USP5 Ubiquitin carboxyl-terminal hydrolase, Sus scrofa

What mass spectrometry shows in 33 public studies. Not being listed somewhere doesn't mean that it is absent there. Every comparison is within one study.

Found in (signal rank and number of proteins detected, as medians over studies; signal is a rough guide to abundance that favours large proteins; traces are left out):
- pancreatic ductal organoids: #300 of 8300 (1 study)
- cerebral cortex: #230 of 4600 (1 study)
- caudate nucleus: #260 of 5100 (1 study)
- endometrium: #300 of 5100 (1 study)
- granulosa cells: #350 of 3700 (2 studies, 160 to 540)
- peripheral blood mononuclear cells: #330 of 2800 (1 study)
- lung: #490 of 4200 (2 studies, 440 to 540)
- left ventricle: #540 of 5000 (1 study)
- longissimus dorsi muscle: #550 of 5100 (1 study)
- left atrium: #610 of 5200 (1 study)
- right ventricle: #600 of 5000 (1 study)
- right atrium: #650 of 5200 (1 study)
- pancreas: #750 of 6500 (2 studies, 570 to 920)
- kidney: #560 of 3300 (1 study)
- ileum: #570 of 3300 (1 study)
- skeletal muscle: #550 of 3000 (1 study)
- lung lower lobe: #580 of 3200 (1 study)
- artery: #480 of 2100 (1 study)
- lung upper lobe: #570 of 2900 (1 study)
- proximal colon: #640 of 3500 (1 study)
- lung: #760 of 4600 (1 study)
- duodenum: #700 of 3500 (1 study)
- distal colon: #690 of 3200 (1 study)
- airway leukocytes: #620 of 2400 (1 study)
- stomach pylorus: #690 of 3000 (1 study)
- breast: #590 of 2200 (1 study)
- jejunum (Sus scrofa domesticus with Porcine epidemic diarrhea virus): #460 of 1300 (1 study)
- cecum: #780 of 3500 (1 study)
- anterior pituitary cells: #1100 of 6400 (1 study)
- jejunum: #870 of 3500 (1 study)
- liver: #910 of 3700 (2 studies, 910 to 920)
- jejunum: #550 of 1300 (1 study)
- small intestine submucosa: #560 of 1300 (1 study)
- heart: #750 of 2400 (1 study)
- heart left ventricle: #770 of 2400 (2 studies, 680 to 860)
- stomach fundus: #800 of 2400 (1 study)
- heart: #640 of 1400 (1 study)
- fermented sausage (Sus scrofa with Lactococcus lactis): #820 of 1900 (1 study)
- blood plasma: #670 of 1000 (1 study)
- vocal fold: #860 of 1600 (1 study)
- sperm: #930 of 1500 (2 studies, 660 to 1200)
- sperm: #1100 of 1700 (1 study)

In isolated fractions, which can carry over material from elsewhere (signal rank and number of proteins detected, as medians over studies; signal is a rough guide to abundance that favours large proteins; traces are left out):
- kidney, cytosol: #310 of 1600 (1 study)
- artery, decellularized extracellular matrix: #610 of 2400 (1 study)